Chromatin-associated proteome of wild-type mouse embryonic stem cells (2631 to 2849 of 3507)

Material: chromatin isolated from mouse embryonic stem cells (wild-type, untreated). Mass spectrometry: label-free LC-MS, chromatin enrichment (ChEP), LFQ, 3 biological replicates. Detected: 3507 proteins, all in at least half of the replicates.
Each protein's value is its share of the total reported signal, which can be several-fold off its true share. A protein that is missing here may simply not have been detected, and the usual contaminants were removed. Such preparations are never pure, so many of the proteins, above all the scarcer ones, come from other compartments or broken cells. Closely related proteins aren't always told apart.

| Rank | Symbol | Accession | Protein name | Share (ppm) | Seen in | Usual location |
| --- | --- | --- | --- | --- | --- | --- |
| 2631 | Supt20h | Q7TT00 | Transcription factor SPT20 homolog | 16 | 3/3 |  |
| 2632 | Chmp2a | Q9DB34 | Charged multivesicular body protein 2a | 16 | 2/3 | late endosome membrane and cytoplasm |
| 2633 | Ctu2 | Q3U308 | Cytoplasmic tRNA 2-thiolation protein 2 | 16 | 3/3 | cytoplasm |
| 2634 | Eme1 | Q8BJW7 | Structure-specific endonuclease subunit EME1 | 16 | 3/3 | nucleus and nucleolus |
| 2635 | Rfwd3 | Q8CIK8 | E3 ubiquitin-protein ligase RFWD3 | 16 | 3/3 | nucleus and pml body |
| 2636 | Vat1 | Q62465 | Synaptic vesicle membrane protein VAT-1 homolog | 16 | 3/3 | cytoplasm and mitochondrion |
| 2637 | Rpl10/Rpl10l | Q6ZWV3 | Large ribosomal subunit protein uL16 | 16 | 3/3 | cytoplasm |
| 2638 | Cdc7 | Q9Z0H0 | Cell division cycle 7-related protein kinase | 16 | 3/3 | nucleus |
| 2639 | Impa1 | O55023 | Inositol monophosphatase 1 | 16 | 3/3 | cytoplasm |
| 2640 | Wbp2 | P97765 | WW domain-binding protein 2 | 16 | 3/3 | cytoplasm and nucleus |
| 2641 | Dnaaf10 | Q8BGF3 | Dynein axonemal assembly factor 10 | 16 | 3/3 | dynein axonemal particle |
| 2642 | Katnb1 | Q8BG40 | Katanin p80 WD40 repeat-containing subunit B1 | 16 | 3/3 | cytoplasm and cytoskeleton |
| 2643 | Lmo7 | E9PYF4 | LIM domain only 7 | 16 | 3/3 |  |
| 2644 | Zbed6 | D2EAC2 | Zinc finger BED domain-containing protein 6 | 16 | 3/3 | nucleus and nucleolus |
| 2645 | Ino80c | Q8BHA0 | INO80 complex subunit C | 16 | 3/3 | nucleus |
| 2646 | Crk | Q64010 | Adapter molecule crk | 16 | 3/3 | cytoplasm and cell membrane |
| 2647 | Tbp/Tbpl2 | P29037 | TATA-box-binding protein | 16 | 2/3 | nucleus |
| 2648 | Tex30 | Q3TUU5 | Testis-expressed protein 30 | 16 | 3/3 |  |
| 2649 | Eif2b4 | Q61749 | Translation initiation factor eIF2B subunit delta | 16 | 3/3 | cytoplasm and cytosol |
| 2650 | Q5XFZ0 | Q5XFZ0 | UPF0711 protein C18orf21 homolog | 16 | 3/3 |  |
| 2651 | Foxk1 | P42128 | Forkhead box protein K1 | 16 | 3/3 | nucleus and cytoplasm |
| 2652 | Rexo1 | Q7TT28 | RNA exonuclease 1 homolog | 16 | 3/3 | nucleus |
| 2653 | Ercc1 | P07903 | DNA excision repair protein ERCC-1 | 16 | 3/3 | nucleus |
| 2654 | Polr2k | Q63871 | DNA-directed RNA polymerases I, II, and III subunit RPABC4 | 16 | 3/3 | nucleus and nucleolus |
| 2655 | Spty2d1 | Q68FG3 | Protein SPT2 homolog | 16 | 3/3 | nucleus and nucleolus |
| 2656 | Tada1 | Q99LM9 | Transcriptional adapter 1 | 16 | 3/3 | nucleus |
| 2657 | Plcg1 | Q62077 | 1-phosphatidylinositol 4,5-bisphosphate phosphodiesterase gamma-1 | 16 | 3/3 | cell projection and lamellipodium |
| 2658 | Ric8a | Q3TIR3 | Chaperone Ric-8A | 16 | 3/3 | cytoplasm and cell cortex |
| 2659 | Emc2 | Q9CRD2 | ER membrane protein complex subunit 2 | 16 | 2/3 | endoplasmic reticulum |
| 2660 | Snx1 | Q9WV80 | Sorting nexin-1 | 16 | 2/3 | endosome membrane and Golgi |
| 2661 | DSCC1 | Q14AI0 | Sister chromatid cohesion protein DCC1 | 16 | 3/3 | nucleus |
| 2662 | Psmb3 | Q9R1P1 | Proteasome subunit beta type-3 | 16 | 3/3 | cytoplasm and nucleus |
| 2663 | Pitpna | P53810 | Phosphatidylinositol transfer protein alpha isoform | 16 | 3/3 | cytoplasm and nucleus |
| 2664 | Lrrc42 | Q8R2U7 | Leucine-rich repeat-containing protein 42 | 15 | 3/3 |  |
| 2665 | Natd1 | Q9DBW3 | Protein NATD1 | 15 | 3/3 |  |
| 2666 | Mtmr7 | Q9Z2C9 | Phosphatidylinositol-3-phosphate phosphatase MTMR7 | 15 | 3/3 | cytoplasm and endomembrane system |
| 2667 | Stat1 | P42225 | Signal transducer and activator of transcription 1 | 15 | 3/3 | cytoplasm and nucleus |
| 2668 | Ino80b | Q99PT3 | INO80 complex subunit B | 15 | 3/3 | nucleus and nucleolus |
| 2669 | Tipin | Q91WA1 | TIMELESS-interacting protein | 15 | 3/3 | cytoplasm and nucleus |
| 2670 | Abcf1 | Q6P542 | ATP-binding cassette sub-family F member 1 | 15 | 3/3 | cytoplasm and nucleus |
| 2671 | Golm1 | Q91XA2 | Golgi membrane protein 1 | 15 | 2/3 | Golgi |
| 2672 | Jund | P15066 | Transcription factor JunD | 15 | 3/3 | nucleus |
| 2673 | Ptpn6 | P29351 | Tyrosine-protein phosphatase non-receptor type 6 | 15 | 3/3 | cytoplasm and nucleus |
| 2674 | Tubg1/Tubg2 | P83887 | Tubulin gamma-1 chain | 15 | 3/3 | cytoplasm and cytoskeleton |
| 2675 | Rab2a/Rab2b | P53994 | Ras-related protein Rab-2A | 15 | 3/3 | endoplasmic reticulum and melanosome |
| 2676 | Ube2t | Q9CQ37 | Ubiquitin-conjugating enzyme E2 T | 15 | 3/3 | nucleus |
| 2677 | Plcd1 | Q8R3B1 | 1-phosphatidylinositol 4,5-bisphosphate phosphodiesterase delta-1 | 15 | 3/3 |  |
| 2678 | Vps26a | P40336 | Vacuolar protein sorting-associated protein 26A | 15 | 3/3 | cytoplasm and endosome membrane |
| 2679 | Abitram | Q80ZQ9 | Protein Abitram | 15 | 3/3 | nucleus and cell projection |
| 2680 | Zbtb43 | Q9DAI4 | Zinc finger and BTB domain-containing protein 43 | 15 | 3/3 | nucleus |
| 2681 | Ppm1d | Q9QZ67 | Protein phosphatase 1D | 15 | 3/3 | nucleus and cytoplasm |
| 2682 | Zfp141 | G3UY09 | Zinc finger protein 141 | 15 | 3/3 |  |
| 2683 | Gmnn | O88513 | Geminin | 15 | 3/3 | cytoplasm and nucleus |
| 2684 | Gabpb2 | P81069 | GA-binding protein subunit beta-2 | 15 | 3/3 | nucleus |
| 2685 | Dync1i2 | O88487 | Cytoplasmic dynein 1 intermediate chain 2 | 15 | 3/3 | cytoplasm and cytoskeleton |
| 2686 | Prrc2a | Q7TSC1 | Protein PRRC2A | 15 | 3/3 | cytoplasm and nucleus |
| 2687 | Armt1 | A6H630 | Damage-control phosphatase ARMT1 | 15 | 3/3 |  |
| 2688 | Swap70 | Q6A028 | Switch-associated protein 70 | 15 | 2/3 | cytoplasm and cell membrane |
| 2689 | Asrgl1 | Q8C0M9 | Isoaspartyl peptidase/L-asparaginase | 15 | 3/3 | cytoplasm |
| 2690 | Otud4 | B2RRE7 | OTU domain-containing protein 4 | 15 | 3/3 | cytoplasm and nucleus |
| 2691 | Pi4ka | E9Q3L2 | Phosphatidylinositol 4-kinase alpha | 15 | 3/3 | cytoplasm and cell membrane |
| 2692 | Znf131 | Q8K3J5 | Zinc finger protein 131 | 15 | 3/3 | nucleus |
| 2693 | Cdt1 | Q8R4E9 | DNA replication factor Cdt1 | 15 | 3/3 | nucleus and chromosome |
| 2694 | Psma2 | P49722 | Proteasome subunit alpha type-2 | 15 | 3/3 | cytoplasm and nucleus |
| 2695 | Ttf2 | Q5NC05 | Transcription termination factor 2 | 15 | 3/3 | cytoplasm and nucleus |
| 2696 | Wasl | Q91YD9 | Actin nucleation-promoting factor WASL | 15 | 3/3 | cytoplasm and cytoskeleton |
| 2697 | Akirin2 | B1AXD8 | Akirin-2 | 15 | 3/3 | nucleus and cytoplasm |
| 2698 | Adi1 | Q99JT9 | Acireductone dioxygenase | 15 | 3/3 | cytoplasm and nucleus |
| 2699 | Cyria | Q8BHZ0 | CYFIP-related Rac1 interactor A | 15 | 3/3 | membrane |
| 2700 | Znf280d | Q68FE8 | Zinc finger protein 280D | 15 | 3/3 | nucleus |
| 2701 | Dnd1 | Q6VY05 | Dead end protein homolog 1 | 15 | 3/3 | nucleus and cytoplasm |
| 2702 | Dusp12 | Q9D0T2 | Dual specificity protein phosphatase 12 | 15 | 3/3 | nucleus and cytoplasm |
| 2703 | Ino80e | D3Z3H0 | INO80 complex subunit E | 15 | 3/3 |  |
| 2704 | Pard3 | Q99NH2 | Partitioning defective 3 homolog | 15 | 3/3 | cytoplasm and endomembrane system |
| 2705 | Pura | P42669 | Transcriptional activator protein Pur-alpha | 15 | 3/3 | nucleus |
| 2706 | Mnt | O08789 | Max-binding protein MNT | 14 | 3/3 | nucleus |
| 2707 | Tsg101 | Q61187 | Tumor susceptibility gene 101 protein | 14 | 3/3 | cytoplasm and early endosome membrane |
| 2708 | Ints15 | Q8BGA7 | Integrator complex subunit 15 | 14 | 3/3 | nucleus and chromosome |
| 2709 | Smarcc2 | Q6PDG5 | SWI/SNF complex subunit SMARCC2 | 14 | 3/3 | nucleus |
| 2710 | Clk2 | O35491 | Dual specificity protein kinase CLK2 | 14 | 3/3 | nucleus |
| 2711 | Hsf2 | P38533 | Heat shock factor protein 2 | 14 | 3/3 | cytoplasm and nucleus |
| 2712 | Rab8a | P55258 | Ras-related protein Rab-8A | 14 | 3/3 | cell membrane and Golgi |
| 2713 | Aggf1 | Q7TN31 | Angiogenic factor with G patch and FHA domains 1 | 14 | 3/3 | cytoplasm and secreted |
| 2714 | Grb7 | Q03160 | Growth factor receptor-bound protein 7 | 14 | 3/3 | cytoplasm and cell projection |
| 2715 | Lsm14b | Q8CGC4 | Protein LSM14 homolog B | 14 | 3/3 | cytoplasm and cytoplasmic ribonucleoprotein granule |
| 2716 | Tfeb | Q9R210 | Transcription factor EB | 14 | 2/3 | nucleus and cytoplasm |
| 2717 | Marcksl1 | P28667 | MARCKS-related protein | 14 | 3/3 | cytoplasm and cytoskeleton |
| 2718 | Mcm8 | Q9CWV1 | DNA helicase MCM8 | 14 | 3/3 | nucleus and chromosome |
| 2719 | Aff1 | O88573 | AF4/FMR2 family member 1 | 14 | 3/3 | nucleus |
| 2720 | Ak1 | Q9R0Y5 | Adenylate kinase isoenzyme 1 | 14 | 3/3 | cytoplasm |
| 2721 | Bbx | Q8VBW5 | HMG box transcription factor BBX | 14 | 3/3 | nucleus |
| 2722 | Tbl2 | Q9R099 | Transducin beta-like protein 2 | 14 | 3/3 |  |
| 2723 | Med11 | Q9D8C6 | Mediator of RNA polymerase II transcription subunit 11 | 14 | 3/3 | nucleus |
| 2724 | Ammecr1l | Q8JZZ6 | AMMECR1-like protein | 14 | 3/3 |  |
| 2725 | Ddah1 | Q9CWS0 | N(G),N(G)-dimethylarginine dimethylaminohydrolase 1 | 14 | 3/3 |  |
| 2726 | Bcor | Q8CGN4 | BCL-6 corepressor | 14 | 3/3 | nucleus |
| 2727 | Zfp958 | F6R9A8 | Zinc finger protein 958 | 14 | 3/3 |  |
| 2728 | Pelo | Q80X73 | Protein pelota homolog | 14 | 3/3 | cytoplasm |
| 2729 | Gbf1 | Q6DFZ1 | Golgi-specific brefeldin A-resistance guanine nucleotide exchange factor 1 | 14 | 2/3 | Golgi and endoplasmic reticulum |
| 2730 | Klf8 | Q8BLM0 | Krueppel-like factor 8 | 14 | 3/3 | nucleus |
| 2731 | Ppp5c | Q60676 | Serine/threonine-protein phosphatase 5 | 14 | 3/3 | nucleus and cytoplasm |
| 2732 | Pprc1 | Q6NZN1 | Peroxisome proliferator-activated receptor gamma coactivator-related protein 1 | 14 | 3/3 | nucleus |
| 2733 | Cyb5a | P56395 | Cytochrome b5 | 14 | 3/3 | endoplasmic reticulum and microsome membrane |
| 2734 | Ercc2 | O08811 | General transcription and DNA repair factor IIH helicase subunit XPD | 14 | 2/3 | nucleus and cytoplasm |
| 2735 | Limk2 | O54785 | LIM domain kinase 2 | 14 | 3/3 | cytoplasm and cytoskeleton |
| 2736 | Supt7l | Q9CZV5 | STAGA complex 65 subunit gamma | 14 | 3/3 | nucleus |
| 2737 | Ephx2 | P34914 | Bifunctional epoxide hydrolase 2 | 14 | 3/3 | cytoplasm and peroxisome |
| 2738 | Phf11 | A6H5X4 | PHD finger protein 11 | 14 | 3/3 | nucleus |
| 2739 | Ssr1 | Q9CY50 | Translocon-associated protein subunit alpha | 14 | 2/3 | endoplasmic reticulum |
| 2740 | Nemf | Q8CCP0 | Ribosome quality control complex subunit NEMF | 14 | 2/3 | cytoplasm and cytosol |
| 2741 | Fmr1 | P35922 | Fragile X messenger ribonucleoprotein 1 | 14 | 3/3 | cytoplasm and cytoplasmic ribonucleoprotein granule |
| 2742 | Tbc1d13 | Q8R3D1 | TBC1 domain family member 13 | 14 | 3/3 | membrane and cytoplasm |
| 2743 | Cacul1 | Q8R0X2 | CDK2-associated and cullin domain-containing protein 1 | 14 | 3/3 |  |
| 2744 | Vezf1 | Q5SXC4 | Vascular endothelial zinc finger 1 | 14 | 3/3 |  |
| 2745 | Akr7a2 | Q8CG76 | Aflatoxin B1 aldehyde reductase member 2 | 14 | 3/3 | mitochondrion and Golgi |
| 2746 | Etnk1 | Q9D4V0 | Ethanolamine kinase 1 | 14 | 3/3 | cytoplasm |
| 2747 | Papss1 | Q60967 | Bifunctional 3'-phosphoadenosine 5'-phosphosulfate synthase 1 | 14 | 2/3 |  |
| 2748 | Srp9 | P49962 | Signal recognition particle 9 kDa protein | 14 | 3/3 | cytoplasm |
| 2749 | Rnaseh2c | Q9CQ18 | Ribonuclease H2 subunit C | 14 | 2/3 | nucleus |
| 2750 | Sri | Q6P069 | Sorcin | 14 | 3/3 | cytoplasm and sarcoplasmic reticulum membrane |
| 2751 | Gdi1 | P50396 | Rab GDP dissociation inhibitor alpha | 14 | 3/3 | cytoplasm and Golgi |
| 2752 | Ccz1 | Q8C1Y8 | Vacuolar fusion protein CCZ1 homolog | 14 | 3/3 | lysosome |
| 2753 | Trip6 | Q9Z1Y4 | Thyroid receptor-interacting protein 6 | 14 | 2/3 | cytoplasm and cytoskeleton |
| 2754 | Ciz1 | A2AN61 | CDKN1A interacting zinc finger protein 1 | 14 | 3/3 |  |
| 2755 | Aco1 | P28271 | Cytoplasmic aconitate hydratase | 14 | 3/3 | cytoplasm and cytosol |
| 2756 | Srprb | P47758 | Signal recognition particle receptor subunit beta | 14 | 3/3 | endoplasmic reticulum |
| 2757 | Asl | Q91YI0 | Argininosuccinate lyase | 13 | 3/3 |  |
| 2758 | Pdcd2 | P46718 | Programmed cell death protein 2 | 13 | 3/3 | nucleus |
| 2759 | Nt5c3b | Q3UFY7 | 7-methylguanosine phosphate-specific 5'-nucleotidase | 13 | 3/3 | cytoplasm |
| 2760 | Arpc4 | P59999 | Actin-related protein 2/3 complex subunit 4 | 13 | 3/3 | cytoplasm and cytoskeleton |
| 2761 | Bnc2 | Q8BMQ3 | Zinc finger protein basonuclin-2 | 13 | 3/3 | nucleus |
| 2762 | Lima1 | Q9ERG0 | LIM domain and actin-binding protein 1 | 13 | 3/3 | cytoplasm and cell junction |
| 2763 | Lgals3 | P16110 | Galectin-3 | 13 | 3/3 | cytoplasm and nucleus |
| 2764 | Wdfy1 | E9Q4P1 | WD repeat and FYVE domain-containing protein 1 | 13 | 3/3 | early endosome |
| 2765 | Senp2 | Q91ZX6 | Sentrin-specific protease 2 | 13 | 3/3 | nucleus and nuclear pore complex |
| 2766 | Pus7l | Q8CE46 | Pseudouridylate synthase PUS7L | 13 | 3/3 |  |
| 2767 | Mbnl2 | Q8C181 | Muscleblind-like protein 2 | 13 | 3/3 | nucleus and cytoplasm |
| 2768 | Nanp | Q9CPT3 | N-acylneuraminate-9-phosphatase | 13 | 3/3 |  |
| 2769 | Cfl2 | P45591 | Cofilin-2 | 13 | 3/3 | nucleus and cytoplasm |
| 2770 | 4930522L14Rik | E9QAG4 | RIKEN cDNA 4930522L14 gene | 13 | 3/3 |  |
| 2771 | Gli2 | Q0VGT2 | Zinc finger protein GLI2 | 13 | 3/3 | nucleus and cytoplasm |
| 2772 | Aimp2 | Q8R010 | Aminoacyl tRNA synthase complex-interacting multifunctional protein 2 | 13 | 3/3 | cytoplasm and cytosol |
| 2773 | Tgs1 | Q923W1 | Trimethylguanosine synthase | 13 | 3/3 | cytoplasm and nucleus |
| 2774 | Znf865 | Q3U3I9 | Zinc finger protein 865 | 13 | 3/3 | nucleus |
| 2775 | Wwp2 | Q9DBH0 | NEDD4-like E3 ubiquitin-protein ligase WWP2 | 13 | 3/3 | nucleus |
| 2776 | Phlda2 | O08969 | Pleckstrin homology-like domain family A member 2 | 13 | 3/3 | cytoplasm and membrane |
| 2777 | Gltp | Q9JL62 | Glycolipid transfer protein | 13 | 3/3 | cytoplasm |
| 2778 | Smad1 | P70340 | Mothers against decapentaplegic homolog 1 | 13 | 3/3 | cytoplasm and nucleus |
| 2779 | Wrn | O09053 | Bifunctional 3'-5' exonuclease/ATP-dependent helicase WRN | 13 | 3/3 | nucleus and nucleolus |
| 2780 | Tkfc | Q8VC30 | Triokinase/FMN cyclase | 13 | 3/3 |  |
| 2781 | Rps15 | P62843 | Small ribosomal subunit protein uS19 | 13 | 3/3 | cytoplasm |
| 2782 | Qtrt1 | Q9JMA2 | Queuine tRNA-ribosyltransferase catalytic subunit 1 | 13 | 3/3 | cytoplasm and mitochondrion |
| 2783 | Znf654 | Q9DAU9 | Zinc finger protein 654 | 13 | 3/3 | nucleus |
| 2784 | Rhox5 | P52651 | Homeobox protein Rhox5 | 13 | 2/3 | nucleus |
| 2785 | Tppp3 | Q9CRB6 | Tubulin polymerization-promoting protein family member 3 | 13 | 3/3 | cytoplasm and cytoskeleton |
| 2786 | Slc7a6os | Q7TPE5 | Probable RNA polymerase II nuclear localization protein SLC7A6OS | 13 | 3/3 | cytoplasm and nucleus |
| 2787 | Usf2 | Q64705 | Upstream stimulatory factor 2 | 13 | 3/3 | nucleus |
| 2788 | Pop4 | Q9CR08 | Ribonuclease P protein subunit p29 | 13 | 3/3 | nucleus and nucleolus |
| 2789 | Gnl1 | P36916 | Guanine nucleotide-binding protein-like 1 | 13 | 3/3 |  |
| 2790 | Sacm1l | Q9EP69 | Phosphatidylinositol-3-phosphatase SAC1 | 13 | 3/3 | endoplasmic reticulum and Golgi |
| 2791 | Nsl1 | Q8K305 | Kinetochore-associated protein NSL1 homolog | 13 | 3/3 | nucleus and chromosome |
| 2792 | Pgm2 | Q7TSV4 | Phosphopentomutase | 13 | 3/3 | cytoplasm and cytosol |
| 2793 | Nktr | P30415 | NK-tumor recognition protein | 13 | 2/3 | cell membrane |
| 2794 | Eif1ad | Q3THJ3 | Probable RNA-binding protein EIF1AD | 13 | 3/3 | nucleus |
| 2795 | Alg2 | Q9DBE8 | Alpha-1,3/1,6-mannosyltransferase ALG2 | 13 | 3/3 | endoplasmic reticulum |
| 2796 | Nuf2 | Q99P69 | Kinetochore protein Nuf2 | 13 | 3/3 | nucleus and chromosome |
| 2797 | Psmb5 | O55234 | Proteasome subunit beta type-5 | 13 | 2/3 | cytoplasm and nucleus |
| 2798 | Ddost | O54734 | Dolichyl-diphosphooligosaccharide--protein glycosyltransferase 48 kDa subunit | 13 | 3/3 | endoplasmic reticulum |
| 2799 | Crip1 | P63254 | Cysteine-rich protein 1 | 13 | 3/3 |  |
| 2800 | Faf2 | Q3TDN2 | FAS-associated factor 2 | 13 | 2/3 | cytoplasm and lipid droplet |
| 2801 | Fkbp8 | O35465 | Peptidyl-prolyl cis-trans isomerase FKBP8 | 13 | 2/3 | mitochondrion |
| 2802 | Akt2 | Q60823 | RAC-beta serine/threonine-protein kinase | 13 | 3/3 | cytoplasm and nucleus |
| 2803 | Hmox2 | O70252 | Heme oxygenase 2 | 13 | 3/3 | microsome membrane and endoplasmic reticulum |
| 2804 | Brwd3 | A2AHJ4 | Bromodomain and WD repeat-containing protein 3 | 13 | 3/3 |  |
| 2805 | Copg2 | Q9QXK3 | Coatomer subunit gamma-2 | 13 | 3/3 | cytoplasm and cytosol |
| 2806 | Usp8 | Q80U87 | Ubiquitin carboxyl-terminal hydrolase 8 | 13 | 3/3 | cytoplasm and nucleus |
| 2807 | Zfhx2 | Q2MHN3 | Zinc finger homeobox protein 2 | 13 | 3/3 | nucleus |
| 2808 | Cc2d1b | Q8BRN9 | Coiled-coil and C2 domain-containing protein 1B | 13 | 3/3 | nucleus |
| 2809 | Ing2 | Q9ESK4 | Inhibitor of growth protein 2 | 13 | 3/3 | nucleus |
| 2810 | Trip13 | Q3UA06 | Pachytene checkpoint protein 2 homolog | 13 | 3/3 |  |
| 2811 | Ddah2 | Q99LD8 | Putative hydrolase DDAH2 | 13 | 3/3 | cytoplasm and mitochondrion |
| 2812 | Adat3 | Q6PAT0 | Probable inactive tRNA-specific adenosine deaminase-like protein 3 | 12 | 3/3 |  |
| 2813 | Klhl7 | Q8BUL5 | Kelch-like protein 7 | 12 | 2/3 | nucleus and cytoplasm |
| 2814 | Tut4 | B2RX14 | Terminal uridylyltransferase 4 | 12 | 3/3 | nucleus and cytoplasm |
| 2815 | Unc119b | Q8C4B4 | Protein unc-119 homolog B | 12 | 3/3 | cell projection and cilium |
| 2816 | Zfp280b | Q505F4 | Zinc finger protein 280B | 12 | 3/3 |  |
| 2817 | Chd6 | A3KFM7 | Chromodomain-helicase-DNA-binding protein 6 | 12 | 3/3 | nucleus and nucleoplasm |
| 2818 | Q3TTL0 | Q3TTL0 | Uncharacterized protein C3orf38 homolog | 12 | 2/3 |  |
| 2819 | Stt3b | Q3TDQ1 | Dolichyl-diphosphooligosaccharide--protein glycosyltransferase subunit STT3B | 12 | 3/3 | endoplasmic reticulum |
| 2820 | Epb41l2 | O70318 | Band 4.1-like protein 2 | 12 | 2/3 | cytoplasm and cytoskeleton |
| 2821 | Npepl1 | Q6NSR8 | Probable aminopeptidase NPEPL1 | 12 | 3/3 |  |
| 2822 | Pstk | Q8BP74 | L-seryl-tRNA(Sec) kinase | 12 | 3/3 |  |
| 2823 | Tmem131 | O70472 | Transmembrane protein 131 | 12 | 2/3 | membrane |
| 2824 | Lrrc41 | Q8K1C9 | Leucine-rich repeat-containing protein 41 | 12 | 3/3 |  |
| 2825 | Hook1 | Q8BIL5 | Protein Hook homolog 1 | 12 | 3/3 | cytoplasm and cytoskeleton |
| 2826 | Polr1d | P97304 | DNA-directed RNA polymerases I and III subunit RPAC2 | 12 | 3/3 | nucleus and nucleolus |
| 2827 | Lrpprc | Q6PB66 | Leucine-rich PPR motif-containing protein, mitochondrial | 12 | 3/3 | mitochondrion and nucleus |
| 2828 | Cap1 | P40124 | Adenylyl cyclase-associated protein 1 | 12 | 2/3 | cell membrane |
| 2829 | Gtf2h3 | Q8VD76 | General transcription factor IIH subunit 3 | 12 | 3/3 | nucleus |
| 2830 | Wdr73 | Q9CWR1 | Integrator complex assembly factor WDR73 | 12 | 3/3 | cytoplasm and cytoskeleton |
| 2831 | Dhrs1 | Q99L04 | Dehydrogenase/reductase SDR family member 1 | 12 | 2/3 | endoplasmic reticulum |
| 2832 | Hook2 | Q7TMK6 | Protein Hook homolog 2 | 12 | 3/3 | cytoplasm and cytoskeleton |
| 2833 | Ncor1 | Q3UV08 | Nuclear receptor co-repressor 1 | 12 | 3/3 |  |
| 2834 | Ccdc117 | Q6PB51 | Coiled-coil domain-containing protein 117 | 12 | 3/3 | cytoplasm and cytoskeleton |
| 2835 | Ganab | Q8BHN3 | Neutral alpha-glucosidase AB | 12 | 3/3 | endoplasmic reticulum and Golgi |
| 2836 | Preb | Q9WUQ2 | Guanine nucleotide-exchange factor SEC12 | 12 | 3/3 | endoplasmic reticulum and nucleus |
| 2837 | F6Z7A8 | F6Z7A8 |  | 12 | 3/3 |  |
| 2838 | Uggt1 | Q6P5E4 | UDP-glucose:glycoprotein glucosyltransferase 1 | 12 | 3/3 | endoplasmic reticulum |
| 2839 | Rtn4 | Q99P72 | Reticulon-4 | 12 | 2/3 | endoplasmic reticulum and cell membrane |
| 2840 | Phb2 | O35129 | Prohibitin-2 | 12 | 3/3 | mitochondrion and cytoplasm |
| 2841 | Sgf29 | Q9DA08 | SAGA-associated factor 29 | 12 | 3/3 | nucleus |
| 2842 | Zmym5 | Q3U2E2 | Zinc finger MYM-type protein 5 | 12 | 3/3 | nucleus |
| 2843 | Plcb3 | P51432 | 1-phosphatidylinositol 4,5-bisphosphate phosphodiesterase beta-3 | 12 | 3/3 | cytoplasm and membrane |
| 2844 | Ercc6l | Q8BHK9 | DNA excision repair protein ERCC-6-like | 12 | 3/3 | chromosome and centromere |
| 2845 | Q80X32 | Q80X32 | UPF0461 protein C5orf24 homolog | 12 | 3/3 |  |
| 2846 | Txlng | Q8BHN1 | Gamma-taxilin | 12 | 3/3 | nucleus and cytoplasm |
| 2847 | Bcl7c | O08664 | B-cell CLL/lymphoma 7 protein family member C | 12 | 3/3 |  |
| 2848 | Mis18a | Q9CZJ6 | Protein Mis18-alpha | 12 | 3/3 | nucleus and chromosome |
| 2849 | Mapkapk5 | O54992 | MAP kinase-activated protein kinase 5 | 12 | 3/3 | cytoplasm and nucleus |